== mak, Fructokinase in Escherichia coli ==

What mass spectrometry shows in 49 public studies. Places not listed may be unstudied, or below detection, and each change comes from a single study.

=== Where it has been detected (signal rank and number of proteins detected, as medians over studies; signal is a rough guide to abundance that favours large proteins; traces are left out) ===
cultured cells (Escherichia coli with Piromyces finnis) [rank 670 of 1600 (1 study)]
biofilm [rank 910 of 2100 (2 studies, 710 to 1100)]
cultured cells [rank 940 of 1900 (42 studies, middle half 800 to 1200)]
cultured cells (Escherichia coli with Escherichia phage hildybeyeler) [rank 1100 of 2400 (1 study)]
cultured cells (Escherichia coli with Escherichia virus T7) [rank 1400 of 2700 (1 study)]

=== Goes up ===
early stationary phase vs exponential phase, in Escherichia coli K-12 DH5α cells grown in M9LB medium: 1.5x (n=3)
0.95 mM glyphosate from start (chronic) vs vehicle control, in Escherichia coli K-12 MG1655 cultures in minimal medium: 1.6x (n=3)
0.95 mM glyphosate added at 4 h (acute) vs vehicle control, in Escherichia coli K-12 MG1655 cultures in minimal medium: 2.5x (n=3)
K4M* strain vs K4e parental strain, during mevalonate production, in engineered formatotrophic Escherichia coli K4 strains carrying the mevalonate pathway plasmid: 1.5x (n=4)
Resc4 expression vs natural metC expression, in soluble fraction of E. coli delta metC cells grown in minimal medium to stationary phase: 1.9x (n=3)

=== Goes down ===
periplasmic hGH production (Hbp signal peptide) vs empty vector, in Escherichia coli W3110 Δrha cells carrying a rhamnose-inducible expression vector, grown in LB: quantified only in empty vector (n=3)
periplasmic hGH production (OmpA signal peptide) vs empty vector, in Escherichia coli W3110 Δrha cells carrying a rhamnose-inducible expression vector, grown in LB: quantified only in empty vector (n=3)
hfq deletion vs wild type, in Escherichia coli K-12 MG1655 cells grown in Gutnick minimal medium and nitrogen-starved for 24 h: 1.4x (n=3)
nitroxoline-resistant mutant M10 vs wild type, in Escherichia coli ATCC 25922 grown to early stationary phase in Mueller-Hinton broth: 2x (n=4)